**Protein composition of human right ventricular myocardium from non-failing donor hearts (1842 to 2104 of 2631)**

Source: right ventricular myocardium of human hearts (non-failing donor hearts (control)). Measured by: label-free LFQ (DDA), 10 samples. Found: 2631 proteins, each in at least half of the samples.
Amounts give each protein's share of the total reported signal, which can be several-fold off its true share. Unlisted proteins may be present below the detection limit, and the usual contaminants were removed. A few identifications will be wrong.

Gene	Protein id	Description	Abundance (ppm)	Seen in
NRBP1	Q9UHY1	Nuclear receptor-binding protein	20	9/10
EFEMP1	Q12805	EGF-containing fibulin-like extracellular matrix protein 1	20	8/10
PTRH2	Q9Y3E5	Peptidyl-tRNA hydrolase 2, mitochondrial	20	10/10
ACACB	O00763	Acetyl-CoA carboxylase 2	20	10/10
BABAM2	Q9NXR7	BRISC and BRCA1-A complex member 2	20	7/10
ENG	P17813	Endoglin	20	8/10
H6PD	O95479	GDH/6PGL endoplasmic bifunctional protein	20	10/10
ISCU	Q9H1K1	Iron-sulfur cluster assembly enzyme ISCU	20	10/10
NIBAN2	Q96TA1	Protein Niban 2	20	10/10
CD44	P16070	CD44 antigen	20	7/10
MRPL19	P49406	Large ribosomal subunit protein bL19m	20	10/10
USP7	Q93009	Ubiquitin carboxyl-terminal hydrolase 7	20	10/10
GNB4	Q9HAV0	Guanine nucleotide-binding protein subunit beta-4	20	10/10
SACM1L	Q9NTJ5	Phosphatidylinositol-3-phosphatase SAC1	20	10/10
GLTP	Q9NZD2	Glycolipid transfer protein	20	8/10
NME3	Q13232	Nucleoside diphosphate kinase 3	20	10/10
NUCB2	P80303	Nucleobindin-2	20	10/10
C1S	P09871	Complement C1s subcomponent	20	10/10
SRPRA	P08240	Signal recognition particle receptor subunit alpha	20	10/10
LRPAP1	P30533	Alpha-2-macroglobulin receptor-associated protein	20	9/10
MRPS17	Q9Y2R5	Small ribosomal subunit protein uS17m	20	8/10
SNX1	Q13596	Sorting nexin-1	20	10/10
RHOT2	Q8IXI1	Mitochondrial Rho GTPase 2	20	10/10
RPIA	P49247	Ribose-5-phosphate isomerase	20	10/10
PLXNB2	O15031	Plexin-B2	19	6/10
NPTN	Q9Y639	Neuroplastin	19	10/10
BDH2	Q9BUT1	Dehydrogenase/reductase SDR family member 6	19	9/10
PPP1R2B/PPP1R2	Q6NXS1	Protein phosphatase inhibitor 2 family member B	19	10/10
LDAF1	Q96B96	Lipid droplet assembly factor 1	19	8/10
CYFIP1	Q7L576	Cytoplasmic FMR1-interacting protein 1	19	10/10
LIMS4/LIMS3	P0CW20	LIM and senescent cell antigen-like-containing domain protein 4	19	9/10
MYL4	P12829	Myosin light chain 4	19	10/10
ATXN10	Q9UBB4	Ataxin-10	19	10/10
PPP1R13L	Q8WUF5	RelA-associated inhibitor	19	10/10
EMC2	Q15006	ER membrane protein complex subunit 2	19	8/10
CUL1	Q13616	Cullin-1	19	10/10
PPOX	P50336	Protoporphyrinogen oxidase	19	9/10
DHRS7C	A6NNS2	Dehydrogenase/reductase SDR family member 7C	19	8/10
CHORDC1	Q9UHD1	Cysteine and histidine-rich domain-containing protein 1	19	10/10
RHOG	P84095	Rho-related GTP-binding protein RhoG	19	10/10
CLASP2	O75122	CLIP-associating protein 2	19	8/10
TRMT10C	Q7L0Y3	tRNA methyltransferase 10 homolog C	19	10/10
EIF3F	O00303	Eukaryotic translation initiation factor 3 subunit F	19	10/10
PHKG1	Q16816	Phosphorylase b kinase gamma catalytic chain, skeletal muscle/heart isoform	19	8/10
NUDT3	O95989	Diphosphoinositol polyphosphate phosphohydrolase 1	19	9/10
STAT5B	P51692	Signal transducer and activator of transcription 5B	19	7/10
PRKAG2	Q9UGJ0	5'-AMP-activated protein kinase subunit gamma-2	19	8/10
CRELD1	Q96HD1	Protein disulfide isomerase CRELD1	19	10/10
PFDN2	Q9UHV9	Prefoldin subunit 2	19	10/10
CFHR1	Q03591	Complement factor H-related protein 1	19	8/10
CLASP1	Q7Z460	CLIP-associating protein 1	19	10/10
NRP1	O14786	Neuropilin-1	19	10/10
HS1BP3	Q53T59	HCLS1-binding protein 3	19	6/10
YBX1	P67809	Y-box-binding protein 1	19	10/10
MRPS7	Q9Y2R9	Small ribosomal subunit protein uS7m	19	9/10
AS3MT	Q9HBK9	Arsenite methyltransferase	19	10/10
GRB2	P62993	Growth factor receptor-bound protein 2	19	10/10
MARCHF5	Q9NX47	E3 ubiquitin-protein ligase MARCHF5	19	10/10
ITGA1	P56199	Integrin alpha-1	18	10/10
MRI1	Q9BV20	Methylthioribose-1-phosphate isomerase	18	9/10
ARSA	P15289	Arylsulfatase A	18	9/10
GCLC	P48506	Glutamate--cysteine ligase catalytic subunit	18	10/10
ADI1	Q9BV57	Acireductone dioxygenase	18	9/10
MRPL49	Q13405	Large ribosomal subunit protein mL49	18	9/10
EIF3K	Q9UBQ5	Eukaryotic translation initiation factor 3 subunit K	18	5/10
ABCB8	Q9NUT2	Mitochondrial potassium channel ATP-binding subunit	18	10/10
EIF3J	O75822	Eukaryotic translation initiation factor 3 subunit J	18	9/10
PGRMC1	O00264	Membrane-associated progesterone receptor component 1	18	10/10
UBE2H	P62256	Ubiquitin-conjugating enzyme E2 H	18	8/10
RAB9B	Q9NP90	Ras-related protein Rab-9B	18	10/10
LMCD1	Q9NZU5	LIM and cysteine-rich domains protein 1	18	10/10
ITIH3	Q06033	Inter-alpha-trypsin inhibitor heavy chain H3	18	8/10
TACC2	O95359	Transforming acidic coiled-coil-containing protein 2	18	10/10
MYADM	Q96S97	Myeloid-associated differentiation marker	18	10/10
EXOG	Q9Y2C4	Nuclease EXOG, mitochondrial	18	8/10
CPOX	P36551	Oxygen-dependent coproporphyrinogen-III oxidase, mitochondrial	18	10/10
SNX5	Q9Y5X3	Sorting nexin-5	18	9/10
ATL2	Q8NHH9	Atlastin-2	18	10/10
NUCKS1	Q9H1E3	Nuclear ubiquitous casein and cyclin-dependent kinase substrate 1	18	8/10
TXNDC12	O95881	Thioredoxin domain-containing protein 12	18	10/10
MRPL47	Q9HD33	Large ribosomal subunit protein uL29m	18	10/10
UBE3A	Q05086	Ubiquitin-protein ligase E3A	18	10/10
FKBP8	Q14318	Peptidyl-prolyl cis-trans isomerase FKBP8	18	9/10
GON7	Q9BXV9	EKC/KEOPS complex subunit GON7	18	9/10
RABGAP1L	Q5R372	Rab GTPase-activating protein 1-like	18	10/10
DCPS	Q96C86	m7GpppX diphosphatase	18	10/10
FUBP1	Q96AE4	Far upstream element-binding protein 1	18	10/10
SMTN	P53814	Smoothelin	18	9/10
CSDE1	O75534	Cold shock domain-containing protein E1	18	10/10
TBC1D17	Q9HA65	TBC1 domain family member 17	18	9/10
DYNLRB1/DYNLRB2	Q9NP97	Dynein light chain roadblock-type 1	18	7/10
MSRB3	Q8IXL7	Methionine-R-sulfoxide reductase B3	18	10/10
ADA	P00813	Adenosine deaminase	18	10/10
CIAPIN1	Q6FI81	Anamorsin	18	9/10
NUBP2	Q9Y5Y2	Cytosolic Fe-S cluster assembly factor NUBP2	18	10/10
RPS9	P46781	Small ribosomal subunit protein uS4	18	6/10
BIN1	O00499	Myc box-dependent-interacting protein 1	18	9/10
NENF	Q9UMX5	Neudesin	18	8/10
NUBP1	P53384	Cytosolic Fe-S cluster assembly factor NUBP1	18	10/10
MTR	Q99707	Methionine synthase	17	10/10
ACAD10	Q6JQN1	Acyl-CoA dehydrogenase family member 10	17	6/10
STRN	O43815	Striatin	17	9/10
HSPA12A	O43301	Heat shock 70 kDa protein 12A	17	10/10
ERMP1	Q7Z2K6	Endoplasmic reticulum metallopeptidase 1	17	9/10
PPP1R12A	O14974	Protein phosphatase 1 regulatory subunit 12A	17	10/10
LIAS	O43766	Lipoyl synthase, mitochondrial	17	9/10
TTC38	Q5R3I4	Tetratricopeptide repeat protein 38	17	10/10
QRSL1	Q9H0R6	Glutamyl-tRNA(Gln) amidotransferase subunit A, mitochondrial	17	7/10
SVIL	O95425	Supervillin	17	9/10
CTSC	P53634	Dipeptidyl peptidase 1	17	10/10
NCKAP1	Q9Y2A7	Nck-associated protein 1	17	8/10
MRC1	P22897	Macrophage mannose receptor 1	17	10/10
ANKFY1	Q9P2R3	Rabankyrin-5	17	9/10
HSPB3	Q12988	Heat shock protein beta-3	17	10/10
CPVL	Q9H3G5	Probable serine carboxypeptidase CPVL	17	10/10
MARCKS	P29966	Myristoylated alanine-rich C-kinase substrate	17	10/10
UBA6	A0AVT1	Ubiquitin-like modifier-activating enzyme 6	17	10/10
AKR1C2	P52895	Aldo-keto reductase family 1 member C2	17	9/10
G3BP1	Q13283	Ras GTPase-activating protein-binding protein 1	17	8/10
LRRC20	Q8TCA0	Leucine-rich repeat-containing protein 20	17	9/10
ARMCX2	Q7L311	Armadillo repeat-containing X-linked protein 2	17	10/10
MSI2	Q96DH6	RNA-binding protein Musashi homolog 2	17	9/10
CLIC2	O15247	Chloride intracellular channel protein 2	17	10/10
UBE2I	P63279	SUMO-conjugating enzyme UBC9	17	10/10
DCTN4	Q9UJW0	Dynactin subunit 4	17	10/10
NEK7	Q8TDX7	Serine/threonine-protein kinase Nek7	17	9/10
SCP2	P22307	Sterol carrier protein 2	16	10/10
RACK1	P63244	Small ribosomal subunit protein RACK1	16	8/10
SCO2	O43819	Protein SCO2 homolog, mitochondrial	16	10/10
YARS2	Q9Y2Z4	Tyrosine--tRNA ligase, mitochondrial	16	10/10
UFSP2	Q9NUQ7	Ufm1-specific protease 2	16	9/10
MEMO1	Q9Y316	Protein MEMO1	16	10/10
F12	P00748	Coagulation factor XII	16	8/10
CCAR2	Q8N163	Cell cycle and apoptosis regulator protein 2	16	10/10
CD2AP	Q9Y5K6	CD2-associated protein	16	9/10
VAMP3	Q15836	Vesicle-associated membrane protein 3	16	6/10
ARF6	P62330	ADP-ribosylation factor 6	16	10/10
ADD3	Q9UEY8	Gamma-adducin	16	10/10
MRPL40	Q9NQ50	Large ribosomal subunit protein mL40	16	6/10
MRPS23	Q9Y3D9	Small ribosomal subunit protein mS23	16	7/10
ERLIN2	O94905	Erlin-2	16	10/10
COL4A1	P02462	Collagen alpha-1(IV) chain	16	10/10
TOMM20	Q15388	Mitochondrial import receptor subunit TOM20 homolog	16	10/10
UTRN	P46939	Utrophin	16	10/10
STEAP4	Q687X5	Metalloreductase STEAP4	16	10/10
SLC35A4	L0R6Q1	SLC35A4 upstream open reading frame protein	16	10/10
MACF1	Q9UPN3	Microtubule-actin cross-linking factor 1, isoforms 1/2/3/4/5	16	7/10
SERPINB9	P50453	Serpin B9	16	10/10
DCUN1D1	Q96GG9	DCN1-like protein 1	16	9/10
UGDH	O60701	UDP-glucose 6-dehydrogenase	16	10/10
SPTB	P11277	Spectrin beta chain, erythrocytic	16	10/10
ADO	Q96SZ5	2-aminoethanethiol dioxygenase	16	9/10
VPS4A	Q9UN37	Vacuolar protein sorting-associated protein 4A	16	10/10
PPM1B	O75688	Protein phosphatase 1B	16	10/10
GSK3B	P49841	Glycogen synthase kinase-3 beta	16	10/10
ENDOD1	O94919	Endonuclease domain-containing 1 protein	16	10/10
DPP4	P27487	Dipeptidyl peptidase 4	16	10/10
EPS15L1	Q9UBC2	Epidermal growth factor receptor substrate 15-like 1	16	10/10
EFHD1	Q9BUP0	EF-hand domain-containing protein D1	15	10/10
THEM6	Q8WUY1	Protein THEM6	15	10/10
DFFA	O00273	DNA fragmentation factor subunit alpha	15	8/10
CDIPT	O14735	CDP-diacylglycerol--inositol 3-phosphatidyltransferase	15	7/10
NRAP	Q86VF7	Nebulin-related-anchoring protein	15	9/10
APOL2	Q9BQE5	Apolipoprotein L2	15	9/10
NBAS	A2RRP1	NBAS subunit of NRZ tethering complex	15	10/10
RRAGC/RRAGD	Q9HB90	Ras-related GTP-binding protein C	15	10/10
HGS	O14964	Hepatocyte growth factor-regulated tyrosine kinase substrate	15	9/10
TMED4	Q7Z7H5	Transmembrane emp24 domain-containing protein 4	15	9/10
CCDC22	O60826	Coiled-coil domain-containing protein 22	15	9/10
FASTKD2	Q9NYY8	FAST kinase domain-containing protein 2, mitochondrial	15	10/10
CARM1	Q86X55	Histone-arginine methyltransferase CARM1	15	8/10
ALKBH7	Q9BT30	Alpha-ketoglutarate-dependent dioxygenase alkB homolog 7, mitochondrial	15	9/10
CAPZA1	P52907	F-actin-capping protein subunit alpha-1	15	7/10
AFG1L	Q8WV93	AFG1-like ATPase	15	10/10
SSPN	Q14714	Sarcospan	15	10/10
RPS12	P25398	Small ribosomal subunit protein eS12	15	10/10
UBE4A	Q14139	Ubiquitin conjugation factor E4 A	15	9/10
EWSR1	Q01844	RNA-binding protein EWS	15	9/10
QKI	Q96PU8	KH domain-containing RNA-binding protein QKI	15	8/10
KHSRP	Q92945	Far upstream element-binding protein 2	15	9/10
TJP1	Q07157	Tight junction protein 1	15	8/10
TMTC3	Q6ZXV5	Protein O-mannosyl-transferase TMTC3	15	10/10
PITHD1	Q9GZP4	PITH domain-containing protein 1	15	8/10
VPS4B	O75351	Vacuolar protein sorting-associated protein 4B	15	7/10
CAMK2B	Q13554	Calcium/calmodulin-dependent protein kinase type II subunit beta	15	9/10
KDSR	Q06136	3-ketodihydrosphingosine reductase	15	10/10
LMNA	P02545	Prelamin-A/C	15	9/10
MTOR	P42345	Serine/threonine-protein kinase mTOR	15	10/10
VPS45	Q9NRW7	Vacuolar protein sorting-associated protein 45	15	10/10
RPS3A	P61247	Small ribosomal subunit protein eS1	15	9/10
PHGDH	O43175	D-3-phosphoglycerate dehydrogenase	15	9/10
MRC2	Q9UBG0	C-type mannose receptor 2	15	9/10
YKT6	O15498	Synaptobrevin homolog YKT6	15	9/10
SGCE	O43556	Epsilon-sarcoglycan	15	10/10
SIRT2	Q8IXJ6	NAD-dependent protein deacetylase sirtuin-2	15	10/10
KLHL31	Q9H511	Kelch-like protein 31	15	10/10
SELENOO	Q9BVL4	Protein adenylyltransferase SelO, mitochondrial	15	8/10
AKT1	P31749	RAC-alpha serine/threonine-protein kinase	14	10/10
DAD1	P61803	Dolichyl-diphosphooligosaccharide--protein glycosyltransferase subunit DAD1	14	9/10
RAB12	Q6IQ22	Ras-related protein Rab-12	14	10/10
CAV3	P56539	Caveolin-3	14	6/10
CDV3	Q9UKY7	Protein CDV3 homolog	14	9/10
DPP7	Q9UHL4	Dipeptidyl peptidase 2	14	10/10
SLC4A3	P48751	Anion exchange protein 3	14	10/10
RER1	O15258	Protein RER1	14	9/10
USP9X	Q93008	Ubiquitin carboxyl-terminal hydrolase 9X	14	10/10
PDXP	Q96GD0	Chronophin	14	10/10
GLIPR2	Q9H4G4	Golgi-associated plant pathogenesis-related protein 1	14	8/10
ABHD16A	O95870	Phosphatidylserine lipase ABHD16A	14	10/10
PAIP1	Q9H074	Polyadenylate-binding protein-interacting protein 1	14	10/10
ABCB10	Q9NRK6	ATP-binding cassette sub-family B member 10, mitochondrial	14	9/10
PDE12	Q6L8Q7	2',5'-phosphodiesterase 12	14	10/10
SPAG9	O60271	C-Jun-amino-terminal kinase-interacting protein 4	14	10/10
MRPL9	Q9BYD2	Large ribosomal subunit protein bL9m	14	10/10
ARMC10	Q8N2F6	Armadillo repeat-containing protein 10	14	10/10
IGKV3D-15	A0A087WSY6	Immunoglobulin kappa variable 3D-15	14	6/10
AGPS	O00116	Alkyldihydroxyacetonephosphate synthase, peroxisomal	14	9/10
USP28	Q96RU2	Ubiquitin carboxyl-terminal hydrolase 28	14	8/10
DDO	Q99489	D-aspartate oxidase	14	8/10
SNAP23	O00161	Synaptosomal-associated protein 23	14	8/10
TMX1	Q9H3N1	Thioredoxin-related transmembrane protein 1	14	10/10
CARS2	Q9HA77	Probable cysteine--tRNA ligase, mitochondrial	14	9/10
TMEM70	Q9BUB7	Transmembrane protein 70, mitochondrial	14	10/10
ERO1A	Q96HE7	ERO1-like protein alpha	14	10/10
LANCL2	Q9NS86	LanC-like protein 2	14	6/10
ALPK3	Q96L96	Alpha-protein kinase 3	14	10/10
FN3KRP	Q9HA64	Ketosamine-3-kinase	14	8/10
H2AC14/H2AC12/H2AJ/…	Q99878	Histone H2A type 1-J	14	5/10
MRPS5	P82675	Small ribosomal subunit protein uS5m	14	10/10
EPM2AIP1	Q7L775	EPM2A-interacting protein 1	14	10/10
UAP1L1	Q3KQV9	UDP-N-acetylhexosamine pyrophosphorylase-like protein 1	13	9/10
CNPY2	Q9Y2B0	Protein canopy homolog 2	13	9/10
PPCS	Q9HAB8	Phosphopantothenate--cysteine ligase	13	10/10
RPS2	P15880	Small ribosomal subunit protein uS5	13	9/10
GLUL	P15104	Glutamine synthetase	13	10/10
LYZ	P61626	Lysozyme C	13	7/10
MRPS6	P82932	Small ribosomal subunit protein bS6m	13	7/10
SCAMP2	O15127	Secretory carrier-associated membrane protein 2	13	9/10
ACSF3	Q4G176	Malonate--CoA ligase ACSF3, mitochondrial	13	10/10
STAT1	P42224	Signal transducer and activator of transcription 1-alpha/beta	13	10/10
TAPBP	O15533	Tapasin	13	9/10
RPS4X	P62701	Small ribosomal subunit protein eS4, X isoform	13	9/10
ABLIM1	O14639	Actin-binding LIM protein 1	13	9/10
INF2	Q27J81	Inverted formin-2	13	9/10
EIF3B	P55884	Eukaryotic translation initiation factor 3 subunit B	13	7/10
RUVBL2	Q9Y230	RuvB-like 2	13	10/10
ABI3BP	Q7Z7G0	Target of Nesh-SH3	13	8/10
GIMAP4	Q9NUV9	GTPase IMAP family member 4	13	10/10
EIF3G	O75821	Eukaryotic translation initiation factor 3 subunit G	13	9/10
COA3	Q9Y2R0	Cytochrome c oxidase assembly factor 3 homolog, mitochondrial	13	7/10
RPS16	P62249	Small ribosomal subunit protein uS9	13	10/10
COX11	Q9Y6N1	Cytochrome c oxidase assembly protein COX11, mitochondrial	13	7/10
PPP1R12C	Q9BZL4	Protein phosphatase 1 regulatory subunit 12C	13	7/10
IPO9	Q96P70	Importin-9	13	8/10
ICAM1	P05362	Intercellular adhesion molecule 1	13	8/10
PPP1R14C	Q8TAE6	Protein phosphatase 1 regulatory subunit 14C	13	10/10
GMPPA	Q96IJ6	Mannose-1-phosphate guanylyltransferase regulatory subunit alpha	13	10/10
STIM1	Q13586	Stromal interaction molecule 1	13	6/10
MOB1A/MOB1B	Q9H8S9	MOB kinase activator 1A	13	10/10
SEC11A	P67812	Signal peptidase complex catalytic subunit SEC11A	13	8/10
LZIC	Q8WZA0	Protein LZIC	13	10/10
CNN3	Q15417	Calponin-3	13	9/10
CTSA	P10619	Lysosomal protective protein	13	8/10